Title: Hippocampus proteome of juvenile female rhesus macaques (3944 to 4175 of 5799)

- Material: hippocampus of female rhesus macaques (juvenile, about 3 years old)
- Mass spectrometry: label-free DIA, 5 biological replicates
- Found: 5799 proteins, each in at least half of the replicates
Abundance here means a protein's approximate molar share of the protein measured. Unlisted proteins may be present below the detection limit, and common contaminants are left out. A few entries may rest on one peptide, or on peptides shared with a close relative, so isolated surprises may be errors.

gene or accession,name,share (ppm),seen in
A0A1D5Q602,,6.8,5/5
ASTN2,Astrotactin-2,6.8,4/5
CALCOCO2,Calcium-binding and coiled-coil domain-containing protein 2,6.8,4/5
ARL5A,ADP ribosylation factor like GTPase 5A,6.8,5/5
VPS35L,VPS35 endosomal protein-sorting factor-like,6.8,5/5
ADCY9,Adenylate cyclase type 9,6.8,5/5
TRAF2,TNF receptor-associated factor,6.8,5/5
LOC710798,Pyruvate kinase,6.8,4/5
COMMD8,COMM domain containing 8,6.8,5/5
PTBP1,Polypyrimidine tract-binding protein 1,6.8,5/5
SLC6A9,Sodium- and chloride-dependent glycine transporter 1,6.8,5/5
EGK_21210,SWI/SNF Subunit INI1 DNA binding domain-containing protein,6.8,5/5
EGK_18289,Protein farnesyltransferase subunit beta,6.8,5/5
A0A1D5QS78,,6.8,5/5
EGK_02946,Oxysterol-binding protein,6.8,5/5
A0A1D5QVV4,,6.8,5/5
BTF3,Transcription factor BTF3,6.8,5/5
SNX15,Sorting nexin-15,6.8,5/5
TSC1,TSC complex subunit 1,6.7,5/5
SERPING1,Plasma protease C1 inhibitor,6.7,5/5
ELFN1,Extracellular leucine rich repeat and fibronectin type III domain containing 1,6.7,5/5
DIAPH2,Diaphanous related formin 2,6.7,5/5
CADPS2,Calcium dependent secretion activator 2,6.7,5/5
A0A1D5Q3R9,,6.7,5/5
C8H8orf82,Chromosome 8 C8orf82 homolog,6.7,5/5
A0A1D5QUA2,,6.7,5/5
F6REZ4,,6.7,5/5
AARS2,Alanine--tRNA ligase,6.7,5/5
EIF5B,Eukaryotic translation initiation factor 5B,6.7,5/5
A0A1D5R7T5,,6.7,4/5
MRPL54,Large ribosomal subunit protein mL54,6.7,3/5
PCDH19,Protocadherin-19,6.7,5/5
ZSCAN18,Zinc finger and SCAN domain containing 18,6.7,5/5
SCYL1,N-terminal kinase-like protein,6.7,5/5
PDZD8,PDZ domain-containing protein 8,6.7,5/5
PENK,Proenkephalin-A,6.7,5/5
PLXNC1,Plexin C1,6.7,5/5
AGAP1,"Arf-GAP with GTPase, ANK repeat and PH domain-containing protein 1",6.7,5/5
ATG9A,Autophagy-related protein 9,6.7,5/5
F7CBS4,,6.7,5/5
PLCG1,"1-phosphatidylinositol 4,5-bisphosphate phosphodiesterase gamma",6.7,5/5
F6TVW3,,6.7,5/5
SERAC1,Protein SERAC1,6.7,5/5
BRCC3,Lys-63-specific deubiquitinase,6.7,5/5
PRMT2,Protein arginine N-methyltransferase 2,6.7,5/5
A0A1D5RE61,,6.7,5/5
A0A1D5R5K7,,6.7,5/5
EFEMP1,EGF-containing fibulin-like extracellular matrix protein 1,6.6,5/5
ENAH,Protein enabled homolog,6.6,5/5
TRAPPC8,Trafficking protein particle complex subunit 8,6.6,5/5
PCK2,"Phosphoenolpyruvate carboxykinase [GTP], mitochondrial",6.6,5/5
MZT1,Mitotic-spindle organizing protein 1,6.6,5/5
TIMMDC1,"Complex I assembly factor TIMMDC1, mitochondrial",6.6,5/5
EGK_16133,ATP-binding cassette sub-family E member 1,6.6,4/5
CSTF2,Cleavage stimulation factor subunit 2,6.6,5/5
DNER,Delta/notch like EGF repeat containing,6.6,5/5
A0A1D5RJM4,,6.6,5/5
RAD21,RAD21 cohesin complex component,6.6,5/5
AGO1,Protein argonaute-1,6.6,5/5
A0A1D5QGD9,,6.6,4/5
HSPB6,Heat shock protein beta-6,6.6,4/5
F7CZE2,,6.6,5/5
NLRC5,Protein NLRC5,6.6,5/5
A0A1D5QCF9,,6.6,5/5
GRSF1,G-rich sequence factor 1,6.6,5/5
FAM115A,Protein FAM115A isoform 1,6.6,5/5
TGM2,Protein-glutamine gamma-glutamyltransferase 2,6.5,5/5
S1PR5,Sphingosine 1-phosphate receptor 5,6.5,5/5
FAM234B,Family with sequence similarity 234 member B,6.5,5/5
A0A1D5R1P4,,6.5,5/5
TRAPPC14,Trafficking protein particle complex subunit 14,6.5,5/5
SNX18,Sorting nexin 18,6.5,5/5
GPR37,G protein-coupled receptor 37,6.5,4/5
SOS1,SOS Ras/Rac guanine nucleotide exchange factor 1,6.5,5/5
ADPGK,ADP-dependent glucokinase,6.5,5/5
CDK16,cyclin-dependent kinase,6.5,5/5
MRPL44,Large ribosomal subunit protein mL44,6.5,5/5
SPAST,Spastin,6.5,5/5
A0A1D5QDD6,,6.5,5/5
A0A1D5QNG0,,6.5,5/5
PNMA1,PNMA family member 1,6.5,5/5
GRIK2,Glutamate receptor,6.5,5/5
H9FWY4,,6.5,3/5
MRPS26,Small ribosomal subunit protein mS26,6.5,5/5
CCAR1,Cell division cycle and apoptosis regulator protein 1,6.5,5/5
EGK_03470,Complex 1 LYR protein domain-containing protein,6.5,5/5
NHLRC2,NHL repeat-containing protein 2,6.5,5/5
COPE,Coatomer subunit epsilon,6.5,5/5
MTA1,Metastasis associated 1,6.5,5/5
EPHB1,Ephrin type-B receptor 1,6.5,5/5
EGK_11301,N-alpha-acetyltransferase 50,6.5,5/5
ABHD17B,Alpha/beta hydrolase domain-containing protein 17B,6.5,5/5
EGK_03970,"Acyl-CoA synthetase short-chain family member 3, mitochondrial",6.5,5/5
PLCH1,Phosphoinositide phospholipase C,6.5,4/5
SETD3,protein-histidine N-methyltransferase,6.5,5/5
A0A1D5QN59,,6.5,5/5
NDUFC1,"NADH dehydrogenase [ubiquinone] 1 subunit C1, mitochondrial",6.4,5/5
F6W1N3,,6.4,5/5
RABGGTB,Geranylgeranyl transferase type II subunit beta,6.4,5/5
A0A1D5RI04,,6.4,5/5
A0A1D5Q7L0,,6.4,5/5
PHKA1,Phosphorylase b kinase regulatory subunit,6.4,5/5
CORO2A,Coronin,6.4,5/5
SLC8A3,Solute carrier family 8 member A3,6.4,5/5
F6X366,,6.4,4/5
BORCS7,BLOC-1-related complex subunit 7,6.4,4/5
KCNAB1,Voltage-gated potassium channel subunit beta-1,6.4,5/5
TTC19,"Tetratricopeptide repeat protein 19, mitochondrial",6.4,4/5
TMEM177,Transmembrane protein 177,6.4,5/5
TMX2,Thioredoxin-related transmembrane protein 2,6.4,5/5
GRIN2A,Glutamate receptor,6.4,5/5
EGK_11560,Protein kinase C delta type,6.4,5/5
CUL4A,Cullin-4A,6.4,5/5
ITM2C,Integral membrane protein 2,6.4,5/5
SPOCK1,Testican-1,6.4,5/5
EGK_04325,RILP-like protein 1,6.4,5/5
A0A1D5R3L5,,6.4,5/5
ADAM15,ADAM metallopeptidase domain 15,6.4,5/5
NUP205,Nucleoporin 205,6.4,5/5
CERT1,Ceramide transfer protein,6.3,5/5
MYT1,Myelin transcription factor 1,6.3,4/5
LMTK3,non-specific serine/threonine protein kinase,6.3,5/5
EGK_10008,Tyrosine-protein kinase receptor,6.3,5/5
TMOD3,Tropomodulin-3,6.3,5/5
RSL1D1,Ribosomal L1 domain-containing protein 1,6.3,5/5
SLC15A2,Solute carrier family 15 member 2,6.3,5/5
A0A1D5R7V7,,6.3,3/5
SNX17,Sorting nexin-17,6.3,5/5
FBXO21,F-box protein 21,6.3,5/5
GRAMD1A,GRAM domain containing 1A,6.3,5/5
SEPHS1,"Selenide, water dikinase 1",6.3,5/5
PISD,"Phosphatidylserine decarboxylase proenzyme, mitochondrial",6.3,5/5
KCTD6,Potassium channel tetramerization domain containing 6,6.3,5/5
A0A1D5QUS2,,6.3,5/5
LCLAT1,Lysocardiolipin acyltransferase 1,6.3,5/5
EGK_10094,"Ferredoxin-2, mitochondrial",6.3,5/5
PHKA2,Phosphorylase b kinase regulatory subunit,6.3,5/5
CEP97,Centrosomal protein of 97 kDa,6.3,5/5
HEXA,Beta-hexosaminidase,6.3,5/5
USP32,Ubiquitin carboxyl-terminal hydrolase 32,6.3,5/5
GRIA4,Glutamate receptor,6.2,5/5
PDLIM4,PDZ and LIM domain protein 4,6.2,5/5
A0A1D5QSW9,,6.2,5/5
NDUFAF6,"NADH dehydrogenase (ubiquinone) complex I, assembly factor 6",6.2,5/5
OGFR,Opioid growth factor receptor,6.2,5/5
F6VZB6,Laminin G domain-containing protein,6.2,5/5
F6WIE8,,6.2,5/5
A0A1D5QPV5,,6.2,5/5
A0A1D5QJ98,,6.2,5/5
EGK_01830,Complement factor H,6.2,5/5
NEMF,Ribosome quality control complex subunit NEMF,6.2,5/5
ALDH18A1,Delta-1-pyrroline-5-carboxylate synthase,6.2,5/5
CPEB3,Cytoplasmic polyadenylation element binding protein 3,6.2,5/5
MVK,Mevalonate kinase,6.2,5/5
OPHN1,Oligophrenin-1,6.2,5/5
RAB2B,small monomeric GTPase,6.2,5/5
MOSPD2,Motile sperm domain-containing protein 2,6.2,5/5
BECN1,Beclin-1,6.2,5/5
A0A1D5R8S3,,6.2,5/5
C18orf8,Regulator of MON1-CCZ1 complex,6.2,5/5
F6V3F8,,6.2,5/5
SESTD1,SEC14 domain and spectrin repeat-containing protein 1,6.2,5/5
PNMA6F,PNMA family member 6F,6.2,5/5
KCND3,Potassium voltage-gated channel subfamily D member 3,6.2,5/5
KBTBD6,Kelch repeat and BTB domain-containing protein 6,6.2,5/5
F7H2Z6,,6.2,5/5
F7GRE8,,6.2,5/5
F7GYP6,,6.2,5/5
ADCY5,Adenylate cyclase type 5,6.2,5/5
PAOX,Peroxisomal N(1)-acetyl-spermine/spermidine oxidase,6.2,5/5
RPS6KA4,non-specific serine/threonine protein kinase,6.2,5/5
CTNND2,Catenin delta-2,6.2,5/5
CARS2,"Probable cysteine--tRNA ligase, mitochondrial",6.2,5/5
SEC61A2,Protein transport protein Sec61 subunit alpha isoform 2 isoform a,6.2,5/5
ABHD5,1-acylglycerol-3-phosphate O-acyltransferase ABHD5,6.2,5/5
SERPINI1,Neuroserpin,6.1,5/5
JAKMIP3,Janus kinase and microtubule interacting protein 3,6.1,5/5
LUM,Lumican,6.1,5/5
RHOT2,Mitochondrial Rho GTPase,6.1,5/5
EGK_04494,Sodium channel protein,6.1,5/5
SIK3,Serine/threonine-protein kinase SIK3,6.1,5/5
YLPM1,YLP motif-containing protein 1,6.1,5/5
NTMT1,N-terminal Xaa-Pro-Lys N-methyltransferase 1,6.1,5/5
CPNE8,Copine 8,6.1,3/5
A0A1D5Q8Z2,,6.1,5/5
SLC2A5,"Solute carrier family 2, facilitated glucose transporter member 5",6.1,5/5
NT5C3B,5'-nucleotidase,6.1,5/5
ATRN,Attractin,6.1,5/5
SLC25A44,Solute carrier family 25 member 44,6.1,5/5
CAVIN1,Caveolae associated protein 1,6.1,5/5
SDSL,L-serine deaminase,6.1,5/5
A0A1D5QN08,,6.1,5/5
EGK_03441,Pleckstrin homology domain containing A5,6.1,5/5
CNOT3,CCR4-NOT transcription complex subunit 3,6.1,5/5
HELZ2,3'-5' exoribonuclease HELZ2,6.1,4/5
BAG5,BAG family molecular chaperone regulator 5,6.1,5/5
TLE1,"TLE family member 1, transcriptional corepressor",6.1,5/5
CSNK1G1,non-specific serine/threonine protein kinase,6.1,5/5
FEZ1,Fasciculation and elongation protein zeta 1,6.1,5/5
EGK_03092,Phosphomannomutase,6.1,5/5
H9FUN4,,6.1,5/5
A0A1D5QGS0,,6.1,4/5
A0A1D5QYK6,,6.1,5/5
CDH10,Cadherin-10,6,5/5
F7HSN0,,6,5/5
AIF1L,Allograft inflammatory factor 1 like,6,5/5
F7GZW2,,6,5/5
IGSF9B,Protein turtle homolog B,6,5/5
OSBPL11,Oxysterol-binding protein,6,5/5
F6S139,,6,5/5
A0A1D5Q766,,6,4/5
DOC2B,Double C2-like domain-containing protein,6,5/5
A0A1D5R823,,6,5/5
FRY,FRY microtubule binding protein,6,5/5
F6Q1Q1,,6,5/5
LRSAM1,E3 ubiquitin-protein ligase LRSAM1,6,5/5
TSC22D1,TSC22 domain family protein 1,6,3/5
ADAR,Double-stranded RNA-specific adenosine deaminase,6,5/5
APPL2,DCC-interacting protein 13-beta,6,5/5
CACNA2D2,Calcium voltage-gated channel auxiliary subunit alpha2delta 2,6,5/5
CNOT2,CCR4-NOT transcription complex subunit 2,6,5/5
SEC62,Translocation protein SEC62,6,5/5
UBAP1,Ubiquitin-associated protein 1,6,5/5
TMEM245,Transmembrane protein 245,6,5/5
C1H1orf50,Chromosome 1 C1orf50 homolog,6,5/5
CRABP1,Cellular retinoic acid binding protein 1,6,5/5
SMPD1,Sphingomyelin phosphodiesterase,6,5/5
A0A1D5Q547,,5.9,5/5
EGK_18338,Tetratricopeptide repeat protein 9A,5.9,5/5
JAK1,Tyrosine-protein kinase,5.9,5/5
SMARCC2,"SWI/SNF related, matrix associated, actin dependent regulator of chromatin subfamily c member 2",5.9,5/5
MICU1,"Calcium uptake protein 1, mitochondrial",5.9,5/5